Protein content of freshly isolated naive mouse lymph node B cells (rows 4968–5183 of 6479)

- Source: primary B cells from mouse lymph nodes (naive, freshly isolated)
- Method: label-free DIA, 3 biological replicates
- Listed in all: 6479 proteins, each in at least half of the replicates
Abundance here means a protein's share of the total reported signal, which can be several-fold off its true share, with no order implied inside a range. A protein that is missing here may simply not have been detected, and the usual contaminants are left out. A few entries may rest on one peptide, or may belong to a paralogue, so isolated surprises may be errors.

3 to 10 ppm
gene	accession	name
Accs	A2AIG8	1-aminocyclopropane-1-carboxylate synthase-like protein 1
Actr6	Q9D864	Actin-related protein 6
Adissp	Q9D1K7	Adipose-secreted signaling protein
Agfg2	Q80WC7	Arf-GAP domain and FG repeat-containing protein 2
Ahsa2	Q8N9S3	Activator of 90 kDa heat shock protein ATPase homolog 2
Alg12	Q8VDB2	Dol-P-Man:Man(7)GlcNAc(2)-PP-Dol alpha-1,6-mannosyltransferase
Alg8	Q6P8H8	Dolichyl pyrophosphate Glc1Man9GlcNAc2 alpha-1,3-glucosyltransferase
Amfr	Q9R049	E3 ubiquitin-protein ligase AMFR
Amy1	P00687	Alpha-amylase 1
Ap4e1	Q80V94	AP-4 complex subunit epsilon-1
Arap2	Q8BZ05	Arf-GAP with Rho-GAP domain, ANK repeat and PH domain-containing protein 2
Arg1	Q61176	Arginase-1
Arl6ip1	Q9JKW0	ADP-ribosylation factor-like protein 6-interacting protein 1
Arnt	P53762	Aryl hydrocarbon receptor nuclear translocator
Ascc1	Q9D8Z1	Activating signal cointegrator 1 complex subunit 1
B4galt1	P15535	Beta-1,4-galactosyltransferase 1
Bag4	Q8CI61	BAG family molecular chaperone regulator 4
Bap1	Q99PU7	Ubiquitin carboxyl-terminal hydrolase BAP1
Bicd2	Q921C5	Protein bicaudal D homolog 2
Birc3	O08863	Baculoviral IAP repeat-containing protein 3
Bltp2	Q5SYL3	Bridge-like lipid transfer protein family member 2
Caap1	Q8VDY9	Caspase activity and apoptosis inhibitor 1
Cabin1	B9EKC5	B9Calcineurin binding protein 1
Carhsp1	Q9CR86	Calcium-regulated heat stable protein 1
Casp7	P97864	Caspase-7
Ccdc43	Q9CR29	Coiled-coil domain-containing protein 43
Ccnl1	Q52KE7	Cyclin-L1
Ccnt2	Q7TQK0	Cyclin-T2
Cd1d1	P11609	Antigen-presenting glycoprotein CD1d1
Cd36	Q08857	Platelet glycoprotein 4
Cdc27	A2A6Q5	Cell division cycle protein 27 homolog
Cdyl2	Q9D5D8	Chromodomain Y-like protein 2
Cerk	Q8K4Q7	Ceramide kinase
Churc1	Q6DG52	Protein Churchill
Cnih4	Q9CX13	Protein cornichon homolog 4
Coil	Q5SU73	Coilin
Comp	Q9R0G6	Cartilage oligomeric matrix protein
Cox15	Q8BJ03	Heme A synthase COX15
Cox7a2l	Q61387	Cytochrome c oxidase subunit 7A2-like, mitochondrial
Crebrf	Q8CDG5	CREB3 regulatory factor
Crlf2	Q8CII9	Cytokine receptor-like factor 2
Ctdsp1	P58466	Carboxy-terminal domain RNA polymerase II polypeptide A small phosphatase 1
Cyb561d2	Q9WUE3	Transmembrane reductase CYB561D2
Dalrd3	Q6PJN8	DALR anticodon-binding domain-containing protein 3
Ddb2	Q99J79	DNA damage-binding protein 2
Dennd5a	Q6PAL8	DENN domain-containing protein 5A
Diaph2	O70566	Protein diaphanous homolog 2
Dnajc1	Q61712	DnaJ homolog subfamily C member 1
Dnm3	Q8BZ98	Dynamin-3
Dtnbp1	Q91WZ8	Dysbindin
Dynll2	Q9D0M5	Dynein light chain 2, cytoplasmic
Ei24	Q61070	Etoposide-induced protein 2.4
Elk4	P41158	ETS domain-containing protein Elk-4
Elp6	Q8BK75	Elongator complex protein 6
Emc4	Q9CZX9	ER membrane protein complex subunit 4
Enpp1	P06802	Ectonucleotide pyrophosphatase/phosphodiesterase family member 1
Esco1	Q69Z69	N-acetyltransferase ESCO1
Fam120c	Q8C3F2	Constitutive coactivator of PPAR-gamma-like protein 2
Fam177a1	Q8BR63	Protein FAM177A1
Fbxo28	Q8BIG4	F-box only protein 28
Fbxo6	Q9QZN4	F-box only protein 6
Fdx2	Q9CPW2	Ferredoxin-2, mitochondrial
Flcn	Q8QZS3	Folliculin
Flywch1	Q8CI03	FLYWCH-type zinc finger-containing protein 1
Fntb	Q8K2I1	Protein farnesyltransferase subunit beta
Foxn3	Q499D0	Forkhead box protein N3
Gdap2	Q9DBL2	Ganglioside-induced differentiation-associated protein 2
Gipc1	Q9Z0G0	PDZ domain-containing protein GIPC1
Gtf2h1	Q9DBA9	General transcription factor IIH subunit 1
H2-Q8	P14430	H-2 class I histocompatibility antigen, Q8 alpha chain
Hemk2	Q6SKR2	Methyltransferase HEMK2
Hivep2	Q3UHF7	Transcription factor HIVEP2
Hsh2d	Q6VYH9	Hematopoietic SH2 domain-containing protein
Ighv1-69	A0A0G2JFS5	A0A075B5Immunoglobulin heavy variable 1-69
Iglc2	P01844	Ig lambda-2 chain C region
Il2rg	P34902	Cytokine receptor common subunit gamma
Inf2	Q0GNC1	Inverted formin-2
Itfg1	Q99KW9	T-cell immunomodulatory protein
Jmjd6	Q9ERI5	Bifunctional arginine demethylase and lysyl-hydroxylase JMJD6
Kansl2	Q8BQR4	KAT8 regulatory NSL complex subunit 2
Kbtbd4	Q8R179	Kelch repeat and BTB domain-containing protein 4
Kdm5d	Q62240	Lysine-specific demethylase 5D
Kifbp	Q6ZPU9	KIF-binding protein
Kmt2e	Q3UG20	Inactive histone-lysine N-methyltransferase 2E
Lax1	Q8BHB3	Lymphocyte transmembrane adapter 1
Lclat1	Q3UN02	Lysocardiolipin acyltransferase 1
Leng1	Q9DB98	Leukocyte receptor cluster member 1 homolog
Lin7c	O88952	Protein lin-7 homolog C
Lipa	Q9Z0M5	Lysosomal acid lipase/cholesteryl ester hydrolase
Lonp2	Q9DBN5	Lon protease homolog 2, peroxisomal
Lrrc8a	Q80WG5	Volume-regulated anion channel subunit LRRC8A
Lsm1	Q8VC85	U6 snRNA-associated Sm-like protein LSm1
Lss	Q8BLN5	Lanosterol synthase
Ltv1	Q6NSQ7	Protein LTV1 homolog
Marf1	Q8BJ34	Meiosis regulator and mRNA stability factor 1
Mbtd1	Q6P5G3	MBT domain-containing protein 1
Med18	Q9CZ82	Mediator of RNA polymerase II transcription subunit 18
Med6	Q921D4	Mediator of RNA polymerase II transcription subunit 6
Micu1	Q8VCX5	Calcium uptake protein 1, mitochondrial
Mindy1	Q76LS9	Ubiquitin carboxyl-terminal hydrolase MINDY-1
Mlf2	Q99KX1	Myeloid leukemia factor 2
Mllt6	B1AR09	B1Myeloid/lymphoid or mixed-lineage leukemia
Mlxip	Q2VPU4	MLX-interacting protein
Mmab	Q9D273	Corrinoid adenosyltransferase MMAB
Mon1b	Q8BMQ8	Vacuolar fusion protein MON1 homolog B
Mprip	P97434	Myosin phosphatase Rho-interacting protein
Mrpl20	Q9CQL4	Large ribosomal subunit protein bL20m
Mrpl34	Q99N91	Large ribosomal subunit protein bL34m
Mrpl43	Q99N89	Large ribosomal subunit protein mL43
Mrpl54	Q9CPW3	Large ribosomal subunit protein mL54
Mrps18a	Q99N85	Large ribosomal subunit protein mL66
Msl2	Q69ZF8	E3 ubiquitin-protein ligase MSL2
Mtif3	Q9CZD5	Translation initiation factor IF-3, mitochondrial
Myh14	Q6URW6	Myosin-14
Myof	Q69ZN7	Myoferlin
Nabp2	Q8R2Y9	SOSS complex subunit B1
Nadk	P58058	NAD kinase
Nagpa	Q8BJ48	N-acetylglucosamine-1-phosphodiester alpha-N-acetylglucosaminidase
Ndrg1	Q62433	Protein NDRG1
Ndufaf6	A2AIL4	NADH dehydrogenase (ubiquinone) complex I, assembly factor 6
Nudt15	Q8BG93	Nucleotide triphosphate diphosphatase NUDT15
Nxn	P97346	Nucleoredoxin
Ogfod1	Q3U0K8	Prolyl 3-hydroxylase OGFOD1
P01630	P01630	Ig kappa chain V-II region 7S34.1
P01796	P01796	Ig heavy chain V-III region A4
P04945	P04945	Ig kappa chain V-VI region NQ2-6.1
Padi2	Q08642	Protein-arginine deiminase type-2
Pank1	Q8K4K6	Pantothenate kinase 1
Paox	Q8C0L6	Peroxisomal N(1)-acetyl-spermine/spermidine oxidase
Pc	Q05920	Pyruvate carboxylase, mitochondrial
Phka2	Q8BWJ3	Phosphorylase b kinase regulatory subunit alpha, liver isoform
Phospho2	Q9D9M5	Pyridoxal phosphate phosphatase PHOSPHO2
Pkp1	P97350	Plakophilin-1
Polr2m	Q6P6I6	DNA-directed RNA polymerase II subunit GRINL1A
Pop4	Q9CR08	Ribonuclease P protein subunit p29
Ppfibp2	O35711	Liprin-beta-2
Ppp2r2d	Q925E7	Serine/threonine-protein phosphatase 2A 55 kDa regulatory subunit B delta isoform
Ppp2r3c	Q9JK24	Serine/threonine-protein phosphatase 2A regulatory subunit B'' subunit gamma
Ppp3cc	P48455	Serine/threonine-protein phosphatase 2B catalytic subunit gamma isoform
Prdm10	Q3UTQ7	PR domain zinc finger protein 10
Prim2	P33610	DNA primase large subunit
Prkar2a	P12367	cAMP-dependent protein kinase type II-alpha regulatory subunit
Prrc2b	Q7TPM1	Protein PRRC2B
Ptpmt1	Q66GT5	Phosphatidylglycerophosphatase and protein-tyrosine phosphatase 1
Ptpre	P49446	Receptor-type tyrosine-protein phosphatase epsilon
Q91V76	Q91V76	Ester hydrolase C11orf54 homolog
Q9CRW3	Q9CRW3	UPF0538 protein C2orf76 homolog
R3hcc1l	Q8BJM3	Coiled-coil domain-containing protein R3HCC1L
Rab29	Q91YQ1	Ras-related protein Rab-7L1
Rab2b	P59279	Ras-related protein Rab-2B
Rab32	Q9CZE3	Ras-related protein Rab-32
Rab6b	P61294	Ras-related protein Rab-6B
Rabepk	Q8VCH5	Rab9 effector protein with kelch motifs
Rabl3	Q9D4V7	Rab-like protein 3
Rap2b	P61226	Ras-related protein Rap-2b
Rbms1	Q91W59	RNA-binding motif, single-stranded-interacting protein 1
Rbsn	Q80Y56	Rabenosyn-5
Rce1	P57791	CAAX prenyl protease 2
Rgl2	Q61193	Ral guanine nucleotide dissociation stimulator-like 2
Rint1	Q8BZ36	RAD50-interacting protein 1
Riok2	Q9CQS5	Serine/threonine-protein kinase RIO2
Riok3	Q9DBU3	Serine/threonine-protein kinase RIO3
Rmnd1	Q8CI78	Required for meiotic nuclear division protein 1 homolog
Rnf14	Q9JI90	E3 ubiquitin-protein ligase RNF14
Rpl37	Q9D823	Large ribosomal subunit protein eL37
Rreb1	Q3UH06	Ras-responsive element-binding protein 1
Rrm2b	Q6PEE3	Ribonucleoside-diphosphate reductase subunit M2 B
Rxra	P28700	Retinoic acid receptor RXR-alpha
Sf3b5	Q923D4	Splicing factor 3B subunit 5
Sidt2	Q8CIF6	SID1 transmembrane family member 2
Slc25a15	Q9WVD5	Mitochondrial ornithine transporter 1
Slc66a3	Q8C6U2	Solute carrier family 66 member 3
Slc9a1	Q61165	Sodium/hydrogen exchanger 1
Slc9a6	A1L3P4	Sodium/hydrogen exchanger 6
Sp4	Q62445	Transcription factor Sp4
Stambp	Q9CQ26	STAM-binding protein
Stambpl1	Q76N33	AMSH-like protease
Stim2	P83093	Stromal interaction molecule 2
Sumf2	Q8BPG6	Inactive C-alpha-formylglycine-generating enzyme 2
Tada1	Q99LM9	Transcriptional adapter 1
Tango6	Q8C3S2	Transport and Golgi organization protein 6 homolog
Tdrd3	Q91W18	Tudor domain-containing protein 3
Tent2	Q91YI6	Poly(A) RNA polymerase GLD2
Thtpa	Q8JZL3	Thiamine-triphosphatase
Timm22	Q9CQ85	Mitochondrial import inner membrane translocase subunit Tim22
Timmdc1	Q8BUY5	Complex I assembly factor TIMMDC1, mitochondrial
Tm9sf1	Q9DBU0	Transmembrane 9 superfamily member 1
Tmem131l	Q3U3D7	Transmembrane protein 131-like
Tmem245	B1AZA5	Transmembrane protein 245
Tmem258	P61166	Dolichyl-diphosphooligosaccharide--protein glycosyltransferase subunit TMEM258
Tmt1a	Q1XG79	A0A2R8Methyltransferase like 7A1
Tnip2	Q99JG7	TNFAIP3-interacting protein 2
Tnk2	O54967	Activated CDC42 kinase 1
Top2a	Q01320	DNA topoisomerase 2-alpha
Trappc14	Q3UTZ3	Trafficking protein particle complex subunit 14
Trmt10a	Q8C1Z8	tRNA methyltransferase 10 homolog A
Tsen2	Q6P7W5	tRNA-splicing endonuclease subunit Sen2
Tspo	P50637	Translocator protein
Txnip	Q8BG60	Thioredoxin-interacting protein
Ube2d1	P61080	Ubiquitin-conjugating enzyme E2 D1
Ube2f	Q9CY34	NEDD8-conjugating enzyme UBE2F
Ube2j1	Q9JJZ4	Ubiquitin-conjugating enzyme E2 J1
Vps13d	B1ART1	B1Vacuolar protein sorting 13D
Vti1a	O89116	Vesicle transport through interaction with t-SNAREs homolog 1A
Wdr13	Q91V09	WD repeat-containing protein 13
Wdr83	Q9DAJ4	WD repeat domain-containing protein 83
Yipf3	Q3UDR8	Protein YIPF3
Ypel5	P62700	Protein yippee-like 5
Zbtb1	Q91VL9	Zinc finger and BTB domain-containing protein 1
Zcrb1	Q9CZ96	Zinc finger CCHC-type and RNA-binding motif-containing protein 1
Zdhhc13	Q9CWU2	Palmitoyltransferase ZDHHC13
Zer1	Q80ZJ6	Protein zer-1 homolog
Zfc3h1	B2RT41	B2Zinc finger, C3H1-type containing
Znf524	Q9D0B1	Zinc finger protein 524
Znf608	Q56A10	Zinc finger protein 608
Znf639	Q99KZ6	Zinc finger protein 639